Mus musculus Stc2, Stanniocalcin-2 [O88452]

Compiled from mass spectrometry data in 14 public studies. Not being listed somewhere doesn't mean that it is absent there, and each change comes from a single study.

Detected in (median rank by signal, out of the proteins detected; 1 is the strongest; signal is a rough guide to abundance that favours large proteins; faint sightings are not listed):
* cerebrospinal fluid: #1500 of 2500 (2 studies, 1400 to 1500)
* blood plasma: #1500 of 2400 (1 study)
* embryonic fibroblasts: #4300 of 8800 (1 study)
* podocytes: #5100 of 7400 (1 study)
* pancreas: #5300 of 7900 (1 study)

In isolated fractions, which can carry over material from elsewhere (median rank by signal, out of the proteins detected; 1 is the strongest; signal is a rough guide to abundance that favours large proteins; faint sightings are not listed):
* 8661 pancreatic cancer cells, culture medium: #160 of 2600 (1 study)
* reprogrammed hepatocytes, culture medium: #470 of 1700 (1 study)

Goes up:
* femoral diaphysis of C57BL/6J mice flown on the International Space Station | microgravity vs artificial 1 g, both during spaceflight | 2.6× (n=5)
* pancreas of mice | cerulein-induced acute pancreatitis vs sham | 2.9× (n=6)
* secreted proteins in conditioned medium of mouse prostate organoids carrying a doxycycline-inducible ERG vector | doxycycline-induced ERG expression vs untreated | 7.9× (n=4)
* murine T cells | hypoxia vs normoxia, wild type | 2.1× (n=4)

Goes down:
* secreted proteins in concentrated culture supernatant of mouse 9091 pancreatic cancer cells | trametinib plus nintedanib (3 days) vs untreated | 53× (n=3)
* secreted proteins in concentrated culture supernatant of mouse 9091 pancreatic cancer cells | trametinib plus nintedanib (7 days) vs untreated | 46× (n=3)
* conditioned medium of cultured pancreatic cancer cells derived from KPCP mouse tumors | BB94 vs DMSO | 1.5× (n=3)
* serum-free conditioned medium of mouse RAW264.7 macrophage cells | DMXAA (4 h) vs DMSO | 2.1× (n=3)
* in vitro polarised CD4+ T cells from spleen and lymph nodes of mice | pathogenic Th2 (TSLP + anti-GITR) vs classical Th2 polarisation, in HDAC1 knockout cells | 1.8× (n=4)